# ZAP1 (Zinc-responsive transcriptional regulator ZAP1), Saccharomyces cerevisiae

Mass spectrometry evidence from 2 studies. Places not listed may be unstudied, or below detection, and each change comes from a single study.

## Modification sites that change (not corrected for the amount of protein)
* S151 phosphorylation (P47043): nitrogen starvation vs exponential growth, wild type, in Saccharomyces cerevisiae wild-type cells grown in synthetic dextrose complete medium: 2.3x lower (n=6)
* S515 phosphorylation (P47043): rim15 deletion vs wild type, both treated with rapamycin for 1 h, in Saccharomyces cerevisiae cells grown in synthetic dextrose complete medium: 2.5x lower (n=3)
* S515 phosphorylation (P47043): rapamycin for 1 h vs untreated, in npr1 deletion cells, in Saccharomyces cerevisiae cells grown in synthetic dextrose complete medium: 1.5x higher (n=3)
* S858 phosphorylation (P47043): nitrogen starvation vs exponential growth, wild type, in Saccharomyces cerevisiae wild-type cells grown in synthetic dextrose complete medium: 3.8x lower (n=6)
* S9 phosphorylation (P47043): rapamycin for 1 h vs untreated, in npr1 deletion cells, in Saccharomyces cerevisiae cells grown in synthetic dextrose complete medium: 1.7x lower (n=3)
* S9 phosphorylation (P47043): nitrogen starvation vs exponential growth, wild type, in Saccharomyces cerevisiae wild-type cells grown in synthetic dextrose complete medium: 1.8x lower (n=6)
* T5 phosphorylation (P47043): nitrogen starvation vs exponential growth, wild type, in Saccharomyces cerevisiae wild-type cells grown in synthetic dextrose complete medium: 1.9x lower (n=6)